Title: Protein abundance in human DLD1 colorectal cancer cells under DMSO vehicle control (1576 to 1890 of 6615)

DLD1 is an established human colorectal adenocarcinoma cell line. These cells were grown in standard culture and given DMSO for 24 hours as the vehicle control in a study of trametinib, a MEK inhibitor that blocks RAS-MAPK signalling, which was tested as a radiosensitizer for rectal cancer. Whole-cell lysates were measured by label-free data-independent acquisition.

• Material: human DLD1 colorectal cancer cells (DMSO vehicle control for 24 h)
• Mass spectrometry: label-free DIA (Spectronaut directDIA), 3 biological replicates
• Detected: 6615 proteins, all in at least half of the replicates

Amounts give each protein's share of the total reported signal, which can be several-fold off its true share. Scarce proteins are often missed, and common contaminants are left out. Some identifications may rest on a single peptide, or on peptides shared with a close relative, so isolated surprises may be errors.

Gene	Accession	Name	Share (ppm)
UFL1	O94874	E3 UFM1-protein ligase 1	100
C1D	Q13901	Nuclear nucleic acid-binding protein C1D	100
PWP2	Q15269	Periodic tryptophan protein 2 homolog	100
NLN	Q9BYT8	Neurolysin, mitochondrial	100
DPH5	Q9H2P9	Diphthine methyl ester synthase	100
NDUFS1	P28331	NADH-ubiquinone oxidoreductase 75 kDa subunit, mitochondrial	100
FKBP5	Q13451	Peptidyl-prolyl cis-trans isomerase FKBP5	100
GYG1	P46976	Glycogenin-1	100
TAF9/TAF9B	Q16594	Transcription initiation factor TFIID subunit 9	100
SCAMP3	O14828	Secretory carrier-associated membrane protein 3	100
TCEA1	P23193	Transcription elongation factor A protein 1	100
SMARCC1	Q92922	SWI/SNF complex subunit SMARCC1	100
ACAP2	Q15057	Arf-GAP with coiled-coil, ANK repeat and PH domain-containing protein 2	100
AASDHPPT	Q9NRN7	L-aminoadipate-semialdehyde dehydrogenase-phosphopantetheinyl transferase	100
ITGA2	P17301	Integrin alpha-2	100
EXOSC8	Q96B26	Exosome complex component RRP43	100
SNX12	Q9UMY4	Sorting nexin-12	100
UBASH3B	Q8TF42	Ubiquitin-associated and SH3 domain-containing protein B	100
NTMT1	Q9BV86	N-terminal Xaa-Pro-Lys N-methyltransferase 1	100
POLD1	P28340	DNA polymerase delta catalytic subunit	100
RER1	O15258	Protein RER1	100
NKRF	O15226	NF-kappa-B-repressing factor	100
PFDN2	Q9UHV9	Prefoldin subunit 2	100
ICAM1	P05362	Intercellular adhesion molecule 1	100
NAPRT	Q6XQN6	Nicotinate phosphoribosyltransferase	100
THOC6	Q86W42	THO complex subunit 6	100
COPS5	Q92905	COP9 signalosome complex subunit 5	100
SH3BGRL2	Q9UJC5	SH3 domain-binding glutamic acid-rich-like protein 2	100
UNG	P13051	Uracil-DNA glycosylase	100
TRIM25	Q14258	E3 ubiquitin/ISG15 ligase TRIM25	100
NDRG3	Q9UGV2	Protein NDRG3	99
NOP14	P78316	Nucleolar protein 14	99
ABCF2	Q9UG63	ATP-binding cassette sub-family F member 2	99
RPL7L1	Q6DKI1	Ribosomal protein uL30-like	99
DHFR	P00374	Dihydrofolate reductase	99
AKR7A2	O43488	Aflatoxin B1 aldehyde reductase member 2	99
KHNYN	O15037	Protein KHNYN	99
CSNK2B	P67870	Casein kinase II subunit beta	99
RO60	P10155	RNA-binding protein RO60	99
TIAL1	Q01085	Nucleolysin TIAR	99
CDK2	P24941	Cyclin-dependent kinase 2	99
FNBP1L	Q5T0N5	Formin-binding protein 1-like	99
DIDO1	Q9BTC0	Death-inducer obliterator 1	99
SNX3	O60493	Sorting nexin-3	99
GSPT2	Q8IYD1	Eukaryotic peptide chain release factor GTP-binding subunit ERF3B	99
SNW1	Q13573	SNW domain-containing protein 1	99
PPP2R1B	P30154	Serine/threonine-protein phosphatase 2A 65 kDa regulatory subunit A beta isoform	99
GUK1	Q16774	Guanylate kinase	98
SMC4	Q9NTJ3	Structural maintenance of chromosomes protein 4	98
GLS	O94925	Glutaminase kidney isoform, mitochondrial	98
HRAS	P01112	GTPase HRas	98
PPP4C	P60510	Serine/threonine-protein phosphatase 4 catalytic subunit	98
LRBA	A0A494C1L5	Lipopolysaccharide-responsive and beige-like anchor protein	98
NAA10	P41227	N-alpha-acetyltransferase 10	98
COX6C	P09669	Cytochrome c oxidase subunit 6C	98
SAE1	Q9UBE0	SUMO-activating enzyme subunit 1	98
TTC4	O95801	Tetratricopeptide repeat protein 4	98
FDXR	P22570	NADPH:adrenodoxin oxidoreductase, mitochondrial	98
XXYLT1	Q8NBI6	Xyloside xylosyltransferase 1	98
AAGAB	Q6PD74	Alpha- and gamma-adaptin-binding protein p34	97
BAG2	O95816	BAG family molecular chaperone regulator 2	97
PXN	P49023	Paxillin	97
SEC23IP	Q9Y6Y8	SEC23-interacting protein	97
DHCR7	Q9UBM7	7-dehydrocholesterol reductase	97
MAL2	Q969L2	Protein MAL2	97
PDCD4	Q53EL6	Programmed cell death protein 4	97
SDHB	P21912	Succinate dehydrogenase [ubiquinone] iron-sulfur subunit, mitochondrial	97
CFL2	Q9Y281	Cofilin-2	97
TBL3	Q12788	Transducin beta-like protein 3	97
USP13	Q92995	Ubiquitin carboxyl-terminal hydrolase 13	97
AP1S1	P61966	AP-1 complex subunit sigma-1A	97
SMAD5	Q99717	Mothers against decapentaplegic homolog 5	97
CUL4A	Q13619	Cullin-4A	96
GDAP1	Q8TB36	Ganglioside-induced differentiation-associated protein 1	96
NUFIP2	Q7Z417	FMR1-interacting protein NUFIP2	96
HLCS	P50747	Biotin--protein ligase	96
POLR3A	O14802	DNA-directed RNA polymerase III subunit RPC1	96
AAAS	Q9NRG9	Aladin	96
PTPN6	P29350	Tyrosine-protein phosphatase non-receptor type 6	96
NUP153	P49790	Nuclear pore complex protein Nup153	96
EXOSC4	Q9NPD3	Exosome complex component RRP41	96
MRPS34	P82930	Small ribosomal subunit protein mS34	96
TIMM23	O14925	Mitochondrial import inner membrane translocase subunit Tim23	96
RAP1GDS1	P52306	Rap1 GTPase-GDP dissociation stimulator 1	95
AKAP11	Q9UKA4	A-kinase anchor protein 11	95
EIF2B4	Q9UI10	Translation initiation factor eIF2B subunit delta	95
ISCA1	Q9BUE6	Iron-sulfur cluster assembly 1 homolog, mitochondrial	95
ARHGEF16	Q5VV41	Rho guanine nucleotide exchange factor 16	95
DNTTIP2	Q5QJE6	Deoxynucleotidyltransferase terminal-interacting protein 2	95
TSFM	P43897	Elongation factor Ts, mitochondrial	95
ARMC8	Q8IUR7	Armadillo repeat-containing protein 8	95
TCAF1	Q9Y4C2	TRPM8 channel-associated factor 1	95
CLPTM1L	Q96KA5	Lipid scramblase CLPTM1L	95
PTPRK	Q15262	Receptor-type tyrosine-protein phosphatase kappa	95
BUD31	P41223	Protein BUD31 homolog	95
SYNGR2	O43760	Synaptogyrin-2	95
RHOC	P08134	Rho-related GTP-binding protein RhoC	95
MTCH2	Q9Y6C9	Mitochondrial carrier homolog 2	95
NAA50	Q9GZZ1	N-alpha-acetyltransferase 50	95
PYCR2	Q96C36	Pyrroline-5-carboxylate reductase 2	94
PUM1	Q14671	Pumilio homolog 1	94
CPSF7	Q8N684	Cleavage and polyadenylation specificity factor subunit 7	94
MPP7	Q5T2T1	MAGUK p55 subfamily member 7	94
GNPNAT1	Q96EK6	Glucosamine 6-phosphate N-acetyltransferase	94
SMARCC2	Q8TAQ2	SWI/SNF complex subunit SMARCC2	94
ZC3HAV1	Q7Z2W4	Zinc finger CCCH-type antiviral protein 1	94
VIRMA	Q69YN4	Protein virilizer homolog	94
PRKAA1	Q13131	5'-AMP-activated protein kinase catalytic subunit alpha-1	94
TSNAX	Q99598	Translin-associated protein X	94
GTPBP1	O00178	GTP-binding protein 1	94
AFG3L2	Q9Y4W6	Mitochondrial inner membrane m-AAA protease component AFG3L2	94
GOLGB1	Q14789	Golgin subfamily B member 1	94
GNAI1	P63096	Guanine nucleotide-binding protein G(i) subunit alpha-1	94
DTD1	Q8TEA8	D-aminoacyl-tRNA deacylase 1	94
TRMT10C	Q7L0Y3	tRNA methyltransferase 10 homolog C	94
PPP4R1	Q8TF05	Serine/threonine-protein phosphatase 4 regulatory subunit 1	94
CYFIP1	Q7L576	Cytoplasmic FMR1-interacting protein 1	94
LUC7L3	O95232	Luc7-like protein 3	93
PAFAH1B2	P68402	Platelet-activating factor acetylhydrolase IB subunit alpha2	93
ARAP1	Q96P48	Arf-GAP with Rho-GAP domain, ANK repeat and PH domain-containing protein 1	93
OCIAD1	Q9NX40	OCIA domain-containing protein 1	93
PALD1	Q9ULE6	Paladin	93
CDK1	P06493	Cyclin-dependent kinase 1	93
LSM14B	Q9BX40	Protein LSM14 homolog B	93
CASK	O14936	Peripheral plasma membrane protein CASK	93
CRYL1	Q9Y2S2	Lambda-crystallin homolog	93
HSPA14	Q0VDF9	Heat shock 70 kDa protein 14	93
SNRPB2	P08579	U2 small nuclear ribonucleoprotein B''	93
MAGT1	Q9H0U3	Dolichyl-diphosphooligosaccharide--protein glycosyltransferase subunit MAGT1	93
SRP19	P09132	Signal recognition particle 19 kDa protein	93
ATP6AP1	Q15904	V-type proton ATPase subunit S1	93
NUP214	P35658	Nuclear pore complex protein Nup214	93
SCO1	O75880	Protein SCO1 homolog, mitochondrial	92
ISG15	P05161	Ubiquitin-like protein ISG15	92
CPT2	P23786	Carnitine O-palmitoyltransferase 2, mitochondrial	92
SACM1L	Q9NTJ5	Phosphatidylinositol-3-phosphatase SAC1	92
RPAP3	Q9H6T3	RNA polymerase II-associated protein 3	92
SRSF5	Q13243	Serine/arginine-rich splicing factor 5	92
CRKL	P46109	Crk-like protein	92
IARS2	Q9NSE4	Isoleucine--tRNA ligase, mitochondrial	92
AK1	P00568	Adenylate kinase isoenzyme 1	92
NDUFA5	Q16718	NADH dehydrogenase [ubiquinone] 1 alpha subcomplex subunit 5	92
PGLS	O95336	6-phosphogluconolactonase	92
PPP3CA	Q08209	Protein phosphatase 3 catalytic subunit alpha	92
AGPAT5	Q9NUQ2	1-acyl-sn-glycerol-3-phosphate acyltransferase epsilon	92
WDR18	Q9BV38	WD repeat-containing protein 18	92
PRPF4	O43172	U4/U6 small nuclear ribonucleoprotein Prp4	91
LLGL2	Q6P1M3	LLGL scribble cell polarity complex component 2	91
PROCR	Q9UNN8	Endothelial protein C receptor	91
RRP9	O43818	U3 small nucleolar RNA-interacting protein 2	91
MRM3	Q9HC36	rRNA methyltransferase 3, mitochondrial	91
MAK16	Q9BXY0	Protein MAK16 homolog	91
GYS1	P13807	Glycogen [starch] synthase, muscle	91
COPG2	Q9UBF2	Coatomer subunit gamma-2	91
TRIP11	Q15643	Thyroid receptor-interacting protein 11	91
SEPTIN10	Q9P0V9	Septin-10	91
UBE2O	Q9C0C9	(E3-independent) E2 ubiquitin-conjugating enzyme	91
LYPLA1	O75608	Acyl-protein thioesterase 1	91
IK	Q13123	Protein Red	91
GRSF1	Q12849	G-rich sequence factor 1	91
EXOSC2	Q13868	Exosome complex component RRP4	90
ENDOD1	O94919	Endonuclease domain-containing 1 protein	90
CDK11B	P21127	Cyclin-dependent kinase 11B	90
SMARCA4	P51532	SWI/SNF-related matrix-associated actin-dependent regulator of chromatin subfamily A member 4	90
NUP98	P52948	Nuclear pore complex protein Nup98-Nup96	90
KYAT3	Q6YP21	Kynurenine--oxoglutarate transaminase 3	90
BRIX1	Q8TDN6	Ribosome biogenesis protein BRX1 homolog	90
ERBIN	Q96RT1	Erbin	90
PDHX	O00330	Pyruvate dehydrogenase protein X component, mitochondrial	90
PARP14	Q460N5	Protein mono-ADP-ribosyltransferase PARP14	90
PDCD5	O14737	Programmed cell death protein 5	90
RRP1	P56182	Ribosomal RNA processing protein 1 homolog A	90
GPD2	P43304	Glycerol-3-phosphate dehydrogenase, mitochondrial	90
EIF2B3	Q9NR50	Translation initiation factor eIF2B subunit gamma	90
ARID1A	O14497	AT-rich interactive domain-containing protein 1A	89
MRE11	P49959	Double-strand break repair protein MRE11	89
PQBP1	O60828	Polyglutamine-binding protein 1	89
NRDC	O43847	Nardilysin	89
TUBG1	P23258	Tubulin gamma-1 chain	89
TOR1AIP1	Q5JTV8	Torsin-1A-interacting protein 1	89
WBP11	Q9Y2W2	WW domain-binding protein 11	89
DNAJC2	Q99543	DnaJ homolog subfamily C member 2	89
NUP133	Q8WUM0	Nuclear pore complex protein Nup133	89
WDR74	Q6RFH5	WD repeat-containing protein 74	89
AGFG1	P52594	Arf-GAP domain and FG repeat-containing protein 1	89
YARS2	Q9Y2Z4	Tyrosine--tRNA ligase, mitochondrial	89
RBM26	Q5T8P6	RNA-binding protein 26	88
BAIAP2L1	Q9UHR4	BAR/IMD domain-containing adapter protein 2-like 1	88
PYCR3	Q53H96	Pyrroline-5-carboxylate reductase 3	88
NUP107	P57740	Nuclear pore complex protein Nup107	88
GMPPA	Q96IJ6	Mannose-1-phosphate guanylyltransferase regulatory subunit alpha	88
RAP1A	P62834	Ras-related protein Rap-1A	88
NNT	Q13423	NAD(P) transhydrogenase, mitochondrial	88
C1QBP	Q07021	Complement component 1 Q subcomponent-binding protein, mitochondrial	88
GBE1	Q04446	1,4-alpha-glucan-branching enzyme	88
NCLN	Q969V3	BOS complex subunit NCLN	88
PYM1	Q9BRP8	Partner of Y14 and mago	88
PPP1R7	Q15435	Protein phosphatase 1 regulatory subunit 7	88
M6PR	P20645	Cation-dependent mannose-6-phosphate receptor	88
HLA-C	P10321	HLA class I histocompatibility antigen, C alpha chain	88
NSD2	O96028	Histone-lysine N-methyltransferase NSD2	88
BAG3	O95817	BAG family molecular chaperone regulator 3	88
SQSTM1	Q13501	Sequestosome-1	88
TMEM258	P61165	Dolichyl-diphosphooligosaccharide--protein glycosyltransferase subunit TMEM258	88
TNS3	Q68CZ2	Tensin-3	88
CISD2	Q8N5K1	CDGSH iron-sulfur domain-containing protein 2	87
KRAS	P01116	GTPase KRas	87
CHMP2A	O43633	Charged multivesicular body protein 2a	87
ARHGEF5	Q12774	Rho guanine nucleotide exchange factor 5	87
SH3BP4	Q9P0V3	SH3 domain-binding protein 4	87
PDLIM7	Q9NR12	PDZ and LIM domain protein 7	87
FYCO1	Q9BQS8	FYVE and coiled-coil domain-containing protein 1	87
FHL2	Q14192	Four and a half LIM domains protein 2	87
CDCP1	Q9H5V8	CUB domain-containing protein 1	87
BTF3L4	Q96K17	Transcription factor BTF3 homolog 4	87
GDF15	Q99988	Growth/differentiation factor 15	87
RAC2	P15153	Ras-related C3 botulinum toxin substrate 2	87
ERI1	Q8IV48	3'-5' exoribonuclease 1	87
PREB	Q9HCU5	Guanine nucleotide-exchange factor SEC12	87
KLC3	Q6P597	Kinesin light chain 3	87
UMPS	P11172	Uridine 5'-monophosphate synthase	87
MLH1	P40692	DNA mismatch repair protein Mlh1	87
ARFGEF2	Q9Y6D5	Brefeldin A-inhibited guanine nucleotide-exchange protein 2	87
ADNP	Q9H2P0	Activity-dependent neuroprotector homeobox protein	86
PRPF31	Q8WWY3	U4/U6 small nuclear ribonucleoprotein Prp31	86
CBX5	P45973	Chromobox protein homolog 5	86
NCBP2	P52298	Nuclear cap-binding protein subunit 2	86
RPF2	Q9H7B2	Ribosome production factor 2 homolog	86
RDH11	Q8TC12	Retinol dehydrogenase 11	86
PUS1	Q9Y606	Pseudouridylate synthase 1 homolog	86
POLR2C	P19387	DNA-directed RNA polymerase II subunit RPB3	86
PRKAR2A	P13861	cAMP-dependent protein kinase type II-alpha regulatory subunit	86
RPA2	P15927	Replication protein A 32 kDa subunit	86
POLR1A	O95602	DNA-directed RNA polymerase I subunit RPA1	86
NPLOC4	Q8TAT6	Nuclear protein localization protein 4 homolog	86
NKIRAS2	Q9NYR9	NF-kappa-B inhibitor-interacting Ras-like protein 2	86
RAB4B	P61018	Ras-related protein Rab-4B	86
RFC5	P40937	Replication factor C subunit 5	86
EXOSC10	Q01780	Exosome complex component 10	85
RAB25	P57735	Ras-related protein Rab-25	85
DDX56	Q9NY93	Probable ATP-dependent RNA helicase DDX56	85
TBRG4	Q969Z0	FAST kinase domain-containing protein 4	85
UQCRQ	O14949	Cytochrome b-c1 complex subunit 8	85
SH3GL1	Q99961	Endophilin-A2	85
PDLIM1	O00151	PDZ and LIM domain protein 1	85
GSR	P00390	Glutathione reductase, mitochondrial	85
PALS2	Q9NZW5	Protein PALS2	85
MT-CO2	P00403	Cytochrome c oxidase subunit 2	85
RUFY1	Q96T51	RUN and FYVE domain-containing protein 1	85
AACS	Q86V21	Acetoacetyl-CoA synthetase	85
EMC2	Q15006	ER membrane protein complex subunit 2	85
ARGLU1	Q9NWB6	Arginine and glutamate-rich protein 1	85
BIRC6	Q9NR09	Dual E2 ubiquitin-conjugating enzyme/E3 ubiquitin-protein ligase BIRC6	85
SVIL	O95425	Supervillin	85
GBF1	Q92538	Golgi-specific brefeldin A-resistance guanine nucleotide exchange factor 1	85
ACOT1	Q86TX2	Acyl-coenzyme A thioesterase 1	85
MAP2K4	P45985	Dual specificity mitogen-activated protein kinase kinase 4	85
UFM1	P61960	Ubiquitin-fold modifier 1	84
RRP1B	Q14684	Ribosomal RNA processing protein 1 homolog B	84
IFNGR1	P15260	Interferon gamma receptor 1	84
INTS3	Q68E01	Integrator complex subunit 3	84
HELLS	Q9NRZ9	Lymphoid-specific helicase	84
CHTOP	Q9Y3Y2	Chromatin target of PRMT1 protein	84
ABI2	Q9NYB9	Abl interactor 2	84
CMPK1	P30085	UMP-CMP kinase	84
FIP1L1	Q6UN15	Pre-mRNA 3'-end-processing factor FIP1	84
MRPL58	Q14197	Large ribosomal subunit protein mL62	84
OXCT1	P55809	Succinyl-CoA:3-ketoacid coenzyme A transferase 1, mitochondrial	84
KIF22	Q14807	Kinesin-like protein KIF22	84
BPNT1	O95861	3'(2'),5'-bisphosphate nucleotidase 1	84
COG6	Q9Y2V7	Conserved oligomeric Golgi complex subunit 6	84
SART1	O43290	U4/U6.U5 tri-snRNP-associated protein 1	84
COPS7A	Q9UBW8	COP9 signalosome complex subunit 7a	84
ATP2B1	P20020	Plasma membrane calcium-transporting ATPase 1	84
CASP8	Q14790	Caspase-8	84
PARN	O95453	Poly(A)-specific ribonuclease PARN	83
RPS6KA4	O75676	Ribosomal protein S6 kinase alpha-4	83
SRSF9	Q13242	Serine/arginine-rich splicing factor 9	83
ATP6V1D	Q9Y5K8	V-type proton ATPase subunit D	83
TOM1	O60784	Target of Myb1 membrane trafficking protein	83
MVK	Q03426	Mevalonate kinase	83
ZRANB2	O95218	Zinc finger Ran-binding domain-containing protein 2	83
PMPCA	Q10713	Mitochondrial-processing peptidase subunit alpha	83
ADISSP	Q9GZN8	Adipose-secreted signaling protein	83
PCMT1	P22061	Protein-L-isoaspartate(D-aspartate) O-methyltransferase	83
NOL6	Q9H6R4	Nucleolar protein 6	83
NCEH1	Q6PIU2	Neutral cholesterol ester hydrolase 1	83
MAP3K20	Q9NYL2	Mitogen-activated protein kinase kinase kinase 20	83
HMBS	P08397	Porphobilinogen deaminase	83
TIGAR	Q9NQ88	Fructose-2,6-bisphosphatase TIGAR	83
L1RE1	Q9UN81	LINE-1 retrotransposable element ORF1 protein	83
CEBPE	Q15744	CCAAT/enhancer-binding protein epsilon	83
CDK7	P50613	Cyclin-dependent kinase 7	82
XPO7	Q9UIA9	Exportin-7	82
ST14	Q9Y5Y6	Suppressor of tumorigenicity 14 protein	82
HGS	O14964	Hepatocyte growth factor-regulated tyrosine kinase substrate	82
MPST	P25325	3-mercaptopyruvate sulfurtransferase	82
NUDT19	A8MXV4	Acyl-coenzyme A diphosphatase NUDT19	82
SUN2	Q9UH99	SUN domain-containing protein 2	82
RANBP2	P49792	E3 SUMO-protein ligase RanBP2	82
TP53BP1	Q12888	TP53-binding protein 1	82
ATP5PD	O75947	ATP synthase peripheral stalk subunit d, mitochondrial	82
RBM12	Q9NTZ6	RNA-binding protein 12	82
THUMPD1	Q9NXG2	THUMP domain-containing protein 1	82
COG3	Q96JB2	Conserved oligomeric Golgi complex subunit 3	82
PPIG	Q13427	Peptidyl-prolyl cis-trans isomerase G	82
TRMT1	Q9NXH9	tRNA (guanine(26)-N(2))-dimethyltransferase	82
AP1G1	O43747	AP-1 complex subunit gamma-1	82
QTRT2	Q9H974	Queuine tRNA-ribosyltransferase accessory subunit 2	82
CHERP	Q8IWX8	Calcium homeostasis endoplasmic reticulum protein	82
DNAJC11	Q9NVH1	DnaJ homolog subfamily C member 11	81
ACIN1	S4R3H4	Apoptotic chromatin condensation inducer in the nucleus	81
NXF1	Q9UBU9	Nuclear RNA export factor 1	81
PPWD1	Q96BP3	Peptidylprolyl isomerase domain and WD repeat-containing protein 1	81
ACADSB	P45954	Short/branched chain specific acyl-CoA dehydrogenase, mitochondrial	81